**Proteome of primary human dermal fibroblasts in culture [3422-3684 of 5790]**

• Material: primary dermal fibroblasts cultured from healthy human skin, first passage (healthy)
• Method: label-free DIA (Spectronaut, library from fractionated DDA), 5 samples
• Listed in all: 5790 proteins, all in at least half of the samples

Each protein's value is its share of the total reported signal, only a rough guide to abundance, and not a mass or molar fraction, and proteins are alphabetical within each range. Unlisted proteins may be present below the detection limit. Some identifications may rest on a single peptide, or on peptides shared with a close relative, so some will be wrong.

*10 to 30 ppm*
• A0A1W2PRB8 – Cofactor required for Sp1 transcriptional activation subunit 6
• AASS – Alpha-aminoadipic semialdehyde synthase, mitochondrial
• ABR – Active breakpoint cluster region-related protein
• ACOX3 – Peroxisomal acyl-coenzyme A oxidase 3
• ACSS2 – Acetyl-coenzyme A synthetase, cytoplasmic
• ACY1 – Aminoacylase-1
• ADSL – Adenylosuccinate lyase
• AGO1 – Protein argonaute-1
• AHCTF1 – Protein ELYS
• AKAP11 – A-kinase anchor protein 11
• AKR1C2 – Aldo-keto reductase family 1 member C2
• ANK1 – Ankyrin-1
• ANKRD28 – Serine/threonine-protein phosphatase 6 regulatory ankyrin repeat subunit A
• ANO6 – Anoctamin-6
• ANTXR2 – Anthrax toxin receptor 2
• AP3B2 – AP-3 complex subunit beta-2
• APBB1 – Amyloid beta precursor protein binding family B member 1
• APOL2 – Apolipoprotein L2
• ARHGAP18 – Rho GTPase-activating protein 18
• ARHGEF5 – Rho guanine nucleotide exchange factor 5
• ARIH1 – E3 ubiquitin-protein ligase ARIH1
• ARMC6 – Armadillo repeat-containing protein 6
• ARMCX1 – Armadillo repeat-containing X-linked protein 1
• ARPIN – Arpin
• ASH2L – Set1/Ash2 histone methyltransferase complex subunit ASH2
• ATAD3B – ATPase family AAA domain-containing protein 3B
• ATG7 – Ubiquitin-like modifier-activating enzyme ATG7
• ATP5MK – ATP synthase F(0) complex subunit k, mitochondrial
• ATP6AP1 – V-type proton ATPase subunit S1
• ATP6AP2 – Renin receptor
• ATP6V0D2 – V-type proton ATPase subunit d 2
• B3GAT3 – Galactosylgalactosylxylosylprotein 3-beta-glucuronosyltransferase 3
• BICD2 – Protein bicaudal D homolog 2
• BLOC1S3 – Biogenesis of lysosome-related organelles complex 1 subunit 3
• BORCS6 – BLOC-1-related complex subunit 6
• BRCC3 – Lys-63-specific deubiquitinase BRCC36
• C17orf75 – Protein Njmu-R1
• C9orf78 – Splicing factor C9orf78
• CAVIN2 – Caveolae-associated protein 2
• CBL – E3 ubiquitin-protein ligase CBL
• CDC123 – Translation initiation factor eIF2 assembly protein
• CDC42BPB – Serine/threonine-protein kinase MRCK beta
• CDC42EP4 – Cdc42 effector protein 4
• CHCHD5 – Coiled-coil-helix-coiled-coil-helix domain-containing protein 5
• CHMP6 – Charged multivesicular body protein 6
• CHTOP – Chromatin target of PRMT1 protein
• CIAO2B – Cytosolic iron-sulfur assembly component 2B
• CISD1 – CDGSH iron-sulfur domain-containing protein 1
• CLCC1 – Chloride channel CLIC-like protein 1
• CNOT11 – CCR4-NOT transcription complex subunit 11
• CNOT9 – CCR4-NOT transcription complex subunit 9
• COG8 – Conserved oligomeric Golgi complex subunit 8
• COMMD3 – COMM domain-containing protein 3
• COMMD4 – COMM domain-containing protein 4
• COMMD6 – COMM domain-containing protein 6
• COQ5 – 2-methoxy-6-polyprenyl-1,4-benzoquinol methylase, mitochondrial
• CPSF1 – Cleavage and polyadenylation specificity factor subunit 1
• CPT1A – Carnitine O-palmitoyltransferase 1, liver isoform
• CPTP – Ceramide-1-phosphate transfer protein
• CSRP2 – Cysteine and glycine-rich protein 2
• CUL5 – Cullin-5
• DAPK3 – Death-associated protein kinase 3
• DCUN1D1 – DCN1-like protein 1
• DDB2 – DNA damage-binding protein 2
• DDX24 – ATP-dependent RNA helicase DDX24
• DDX52 – Probable ATP-dependent RNA helicase DDX52
• DNAAF5 – Dynein axonemal assembly factor 5
• DNAJA2 – DnaJ homolog subfamily A member 2
• DNAJC16 – DnaJ homolog subfamily C member 16
• DNAJC2 – DnaJ homolog subfamily C member 2
• DNTTIP2 – Deoxynucleotidyltransferase terminal-interacting protein 2
• DOCK10 – Dedicator of cytokinesis protein 10
• DPY30 – Protein dpy-30 homolog
• E9PSI1 – Transmembrane 9 superfamily member
• EIF2D – Eukaryotic translation initiation factor 2D
• EIF3J – Eukaryotic translation initiation factor 3 subunit J
• EIPR1 – EARP and GARP complex-interacting protein 1
• EMC8 – ER membrane protein complex subunit 8
• EML2 – Echinoderm microtubule-associated protein-like 2
• EPB41L3 – Band 4.1-like protein 3
• ERGIC2 – Endoplasmic reticulum-Golgi intermediate compartment protein 2
• ERI1 – 3'-5' exoribonuclease 1
• EXOC3 – Exocyst complex component 3
• FAM120B – Constitutive coactivator of peroxisome proliferator-activated receptor gamma
• FBXO30 – F-box only protein 30
• FEZ2 – Fasciculation and elongation protein zeta-2
• FYTTD1 – UAP56-interacting factor
• GALM – Galactose mutarotase
• GALT – Galactose-1-phosphate uridylyltransferase
• GAS6 – Growth arrest-specific protein 6
• GGA1 – ADP-ribosylation factor-binding protein GGA1
• GGA2 – ADP-ribosylation factor-binding protein GGA2
• GGPS1 – Geranylgeranyl pyrophosphate synthase
• GOLGA4 – Golgin subfamily A member 4
• GOLGB1 – Golgin subfamily B member 1
• GPKOW – G-patch domain and KOW motifs-containing protein
• GSTM1 – Glutathione S-transferase Mu 1
• GTF2B – Transcription initiation factor IIB
• HABP4 – Intracellular hyaluronan-binding protein 4
• HAGH – Hydroxyacylglutathione hydrolase, mitochondrial
• HECTD3 – E3 ubiquitin-protein ligase HECTD3
• HIP1R – Huntingtin-interacting protein 1-related protein
• HSD17B11 – Estradiol 17-beta-dehydrogenase 11
• HSPA12A – Heat shock 70 kDa protein 12A
• HSPA13 – Heat shock 70 kDa protein 13
• IDI1 – Isopentenyl-diphosphate Delta-isomerase 1
• IMP4 – U3 small nucleolar ribonucleoprotein protein IMP4
• INF2 – Inverted formin-2
• IPO13 – Importin-13
• IRF2BP1 – Interferon regulatory factor 2-binding protein 1
• IRF3 – Interferon regulatory factor 3
• ISCU – Iron-sulfur cluster assembly enzyme ISCU
• ISOC1 – Isochorismatase domain-containing protein 1
• ISY1 – Pre-mRNA-splicing factor ISY1 homolog
• ITPKC – Inositol-trisphosphate 3-kinase C
• KIAA2013 – Uncharacterized protein KIAA2013
• KIF11 – Kinesin-like protein KIF11
• KRR1 – KRR1 small subunit processome component homolog
• LDLR – Low-density lipoprotein receptor
• LLPH – Protein LLP homolog
• LMBRD1 – Lysosomal cobalamin transport escort protein LMBD1
• LPGAT1 – Acyl-CoA:lysophosphatidylglycerol acyltransferase 1
• LTBP2 – Latent-transforming growth factor beta-binding protein 2
• LUZP1 – Leucine zipper protein 1
• LYRM7 – Complex III assembly factor LYRM7
• MAD1L1 – Mitotic spindle assembly checkpoint protein MAD1
• MAGI1 – Membrane-associated guanylate kinase, WW and PDZ domain-containing protein 1
• MAPT – Microtubule-associated protein tau
• MDC1 – Mediator of DNA damage checkpoint protein 1
• METTL2B – tRNA N(3)-cytidine methyltransferase METTL2B
• MMP1 – Interstitial collagenase
• MMP3 – Stromelysin-1
• MOCS3 – Adenylyltransferase and sulfurtransferase MOCS3
• MPHOSPH10 – U3 small nucleolar ribonucleoprotein protein MPP10
• MRPL16 – Large ribosomal subunit protein uL16m
• MRPL21 – Large ribosomal subunit protein bL21m
• MRPL27 – Large ribosomal subunit protein bL27m
• MRPS35 – Small ribosomal subunit protein mS35
• MYL6B – Myosin light chain 6B
• MYO6 – Unconventional myosin-VI
• NAT10 – RNA cytidine acetyltransferase
• NDUFAF3 – NADH dehydrogenase [ubiquinone] 1 alpha subcomplex assembly factor 3
• NDUFB1 – NADH dehydrogenase [ubiquinone] 1 beta subcomplex subunit 1
• NDUFV3 – NADH dehydrogenase [ubiquinone] flavoprotein 3, mitochondrial
• NECTIN3 – Nectin-3
• NEGR1 – Neuronal growth regulator 1
• NEK9 – Serine/threonine-protein kinase Nek9
• NFASC – Neurofascin
• NFATC4 – Nuclear factor of activated T-cells, cytoplasmic 4
• NME7 – Nucleoside diphosphate kinase homolog 7
• NOTCH2 – Neurogenic locus notch homolog protein 2
• NRM – Nurim
• NT5DC1 – 5'-nucleotidase domain-containing protein 1
• NUDT9 – ADP-ribose pyrophosphatase, mitochondrial
• NUP153 – Nuclear pore complex protein Nup153
• ODR4 – Protein odr-4 homolog
• OPA1 – Dynamin-like GTPase OPA1, mitochondrial
• OPTN – Optineurin
• OS9 – Protein OS-9
• OSBPL5 – Oxysterol-binding protein-related protein 5
• P2RX4 – P2X purinoceptor 4
• PACS1 – Phosphofurin acidic cluster sorting protein 1
• PAF1 – RNA polymerase II-associated factor 1 homolog
• PALS2 – Protein PALS2
• PAPOLA – Poly(A) polymerase alpha
• PCYT2 – Ethanolamine-phosphate cytidylyltransferase
• PDCD2 – Programmed cell death protein 2
• PLCD1 – 1-phosphatidylinositol 4,5-bisphosphate phosphodiesterase delta-1
• PLEKHA5 – Pleckstrin homology domain-containing family A member 5
• POLR1B – DNA-directed RNA polymerase I subunit RPA2
• POLR2C – DNA-directed RNA polymerase II subunit RPB3
• POLR2L – DNA-directed RNA polymerases I, II, and III subunit RPABC5
• PRCC – Proline-rich protein PRCC
• PRIM2 – DNA primase large subunit
• PROCR – Endothelial protein C receptor
• PRRC2B – Protein PRRC2B
• PRRC2C – Protein PRRC2C
• PTBP3 – Polypyrimidine tract-binding protein 3
• PTPN9 – Tyrosine-protein phosphatase non-receptor type 9
• PVR – Poliovirus receptor
• RAB12 – Ras-related protein Rab-12
• RABGGTB – Geranylgeranyl transferase type-2 subunit beta
• RABL3 – Rab-like protein 3
• RBM10 – RNA-binding protein 10
• RBM27 – RNA-binding protein 27
• RBM4 – RNA-binding protein 4
• RBMS2 – RNA-binding motif, single-stranded-interacting protein 2
• RDH14 – Retinol dehydrogenase 14
• RIPK1 – Receptor-interacting serine/threonine-protein kinase 1
• RPF1 – Ribosome production factor 1
• RPIA – Ribose-5-phosphate isomerase
• RRAGC – Ras-related GTP-binding protein C
• SCFD2 – Sec1 family domain-containing protein 2
• SCOC – Short coiled-coil protein
• SCPEP1 – Retinoid-inducible serine carboxypeptidase
• SCRIB – Protein scribble homolog
• SEC14L2 – SEC14-like protein 2
• SELENOH – Selenoprotein H
• SEPTIN6 – Septin-6
• SETD7 – Histone-lysine N-methyltransferase SETD7
• SH2D3C – SH2 domain-containing protein 3C
• SLC25A11 – Mitochondrial 2-oxoglutarate/malate carrier protein
• SLC25A20 – Mitochondrial carnitine/acylcarnitine carrier protein
• SLC35A2 – UDP-galactose translocator
• SLC44A1 – Choline transporter-like protein 1
• SLC7A1 – High affinity cationic amino acid transporter 1
• SLIT3 – Slit homolog 3 protein
• SMAD4 – Mothers against decapentaplegic homolog 4
• SMG9 – Nonsense-mediated mRNA decay factor SMG9
• SMYD5 – Protein-lysine N-trimethyltransferase SMYD5
• SNF8 – Vacuolar-sorting protein SNF8
• SNX27 – Sorting nexin-27
• SPOUT1 – 28S rRNA (uridine-N(3))-methyltransferase
• STARD5 – StAR-related lipid transfer protein 5
• STXBP5 – Syntaxin-binding protein 5
• SUCLA2 – Succinate--CoA ligase [ADP-forming] subunit beta, mitochondrial
• SUGP1 – SURP and G-patch domain-containing protein 1
• SUPT5H – Transcription elongation factor SPT5
• SYNJ2 – Synaptojanin-2
• SYNPO – Synaptopodin
• TAB1 – TGF-beta-activated kinase 1 and MAP3K7-binding protein 1
• TACC2 – Transforming acidic coiled-coil-containing protein 2
• TAOK1 – Serine/threonine-protein kinase TAO1
• TBC1D9B – TBC1 domain family member 9B
• TBL3 – Transducin beta-like protein 3
• TERF2IP – Telomeric repeat-binding factor 2-interacting protein 1
• TEX10 – Testis-expressed protein 10
• TFB1M – Dimethyladenosine transferase 1, mitochondrial
• THOC2 – THO complex subunit 2
• THOC3 – THO complex subunit 3
• TIGAR – Fructose-2,6-bisphosphatase TIGAR
• TIMM10B – Mitochondrial import inner membrane translocase subunit Tim10 B
• TIMP2 – Metalloproteinase inhibitor 2
• TLE4 – Transducin-like enhancer protein 4
• TMBIM6 – Bax inhibitor 1
• TMEM30A – Cell cycle control protein 50A
• TOX4 – TOX high mobility group box family member 4
• UBAP2 – Ubiquitin-associated protein 2
• UBE2J1 – Ubiquitin-conjugating enzyme E2 J1
• UBE2O – (E3-independent) E2 ubiquitin-conjugating enzyme
• UBE3A – Ubiquitin-protein ligase E3A
• UBL7 – Ubiquitin-like protein 7
• UBR5 – E3 ubiquitin-protein ligase UBR5
• UQCC1 – Ubiquinol-cytochrome c reductase complex assembly factor 1
• USE1
• USP4 – Ubiquitin carboxyl-terminal hydrolase 4
• UTP25 – U3 small nucleolar RNA-associated protein 25 homolog
• VAV2 – Guanine nucleotide exchange factor VAV2
• VMP1 – Vacuole membrane protein 1
• VPS36 – Vacuolar protein-sorting-associated protein 36
• VPS4A – Vacuolar protein sorting-associated protein 4A
• WDFY1 – WD repeat and FYVE domain-containing protein 1
• WFS1 – Wolframin
• WIZ – Protein Wiz
• WNK1 – Serine/threonine-protein kinase WNK1
• XIAP – E3 ubiquitin-protein ligase XIAP
• XPO4 – Exportin-4
• YARS2 – Tyrosine--tRNA ligase, mitochondrial
• YIPF4 – Protein YIPF4
• ZAP70 – Tyrosine-protein kinase ZAP-70
• ZC2HC1A – Zinc finger C2HC domain-containing protein 1A
• ZNF428 – Zinc finger protein 428
• ZRANB2 – Zinc finger Ran-binding domain-containing protein 2